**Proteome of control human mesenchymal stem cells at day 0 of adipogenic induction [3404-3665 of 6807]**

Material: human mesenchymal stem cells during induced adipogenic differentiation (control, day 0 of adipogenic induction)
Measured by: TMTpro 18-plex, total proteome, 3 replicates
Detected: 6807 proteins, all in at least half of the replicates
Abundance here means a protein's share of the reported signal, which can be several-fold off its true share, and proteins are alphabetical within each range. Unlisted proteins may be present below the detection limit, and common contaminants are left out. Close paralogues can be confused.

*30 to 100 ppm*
AACS
ABHD10
ABI1
ACAD11
ADAM12
AGPAT3
AHDC1
AK1
AK5
ANAPC1
ANK2
ARID4B
ARMC8
ARMCX3
ARSB
ATP1B1
ATR
AURKAIP1
BCKDHA
BGN
BIN3
BIRC6
BLOC1S3
CALM3
CANT1
CCDC127
CCDC71
CCNL1
CD47
CDC27
CDR2L
CDYL
CEBPD
CEMIP
CHAF1A
CISD3
CLPTM1
COG8
COIL
COMMD3
COPS8
CORO7
CPNE7
CRIM1
CRIP2
CSGALNACT1
CXXC1
CYRIB
DCAF8
DCAKD
DDX28
DDX49
DENND2B
DPH7
DPY30
DTX2
DUSP3
EBF2
EEFSEC
EHBP1
ELOC
ELP1
ELP3
EMC4
EP400
EPG5
EPHA4
ESS2
EXOC6B
EXOSC5
FADS3
FAM120B
FBN3
FCHO2
FGFR1
FHIP2A
FMNL1
FOSL1
FOXK2
FTH1
FZD6
FZR1
GCAT
GLMP
GLOD4
GTF2H1
GTPBP10
GYS1
HAX1
HECTD3
HINT3
HMGB2
HMGB3
HMGCS1
HPRT1
HS2ST1
HSP90AA4P
HTATIP2
IFI44L
INO80
INTS4
IPO9
IRGQ
KANK1
KIF11
KIF20B
KIF3B
KIF4A
KRAS
KRT7
LMBRD2
LNPEP
LPGAT1
LRIG1
LRRC40
LRSAM1
LSM7
LYRM7
MAP2K1
MCAM
MEAK7
MED1
MED17
METTL8
MOCOS
MPV17
MRPL18
MRPL34
MRPS11
MRPS25
MT1X
MTCH1
MTFR1
MTMR14
MTRF1L
MVD
MYL12B
NCOA7
NDUFA11
NDUFA8
NDUFAF2
NECTIN2
NECTIN3
NLE1
NOB1
NPEPL1
NT5C2
NUFIP1
OGFOD3
ORC2
OSBPL1A
OSGEP
PALS1
PCDH18
PDE4DIP
PEA15
PHF2
PHF23
PHYH
PISD
PITPNM1
PLAT
PLCG1
PLGRKT
PLXNA2
PNKP
POFUT2
POMP
PPM1F
PPOX
PPP1CC
PPP4R2
PRMT3
PRPSAP1
PSD3
PSMB10
PTBP3
PTCD1
PTK2
PTPMT1
PTPRK
Uncharacterized protein FLJ45252 (Q6ZSR9)
QPRT
RABGEF1
RBIS
RBM12
RBMS1
RBPMS
RCC1L
REEP3
RFFL
RGS19
RHOC
RPUSD2
RSBN1
SAMD4A
SCD
SCRN1
SEC11A
SGTA
SLC30A1
SLC35A4
SLC35F6
SLC7A1
SMARCA1
SMARCD2
SMARCE1
SPTBN2
SREK1
SRPK2
STARD3
STK24
STRN4
STXBP5
SYAP1
SYNJ1
TBC1D4
TBCD
TCF12
TEX10
THEMIS2
THNSL1
TIMM21
TK2
TLE1
TMEM201
TMEM209
TMEM33
TMEM63B
TMEM87A
TNIK
TRADD
TRIM5
TSC2
TSKU
TUBB2A
TUBB3
TUSC3
TUT1
UBE2K
UBE2V1
UQCC2
URB1
UROD
USP11
USP15
USP8
VMA12
VPS13C
VPS26C
VPS33A
WDR89
XAF1
XPR1
XRCC1
YES1
ZC2HC1A
ZFP91
ZGPAT
ZNF384
ZNF532
ZNF618